# APZ42_013012 (Proteasome subunit beta), Daphnia magna [A0A162R9G9]

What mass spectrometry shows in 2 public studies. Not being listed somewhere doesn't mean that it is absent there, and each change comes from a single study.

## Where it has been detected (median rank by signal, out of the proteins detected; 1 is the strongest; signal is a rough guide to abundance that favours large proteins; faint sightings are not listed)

- gut — #840 of 5000 (1 study)
- whole organism — #640 of 2300 (1 study)
- whole body — #890 of 4400 (1 study)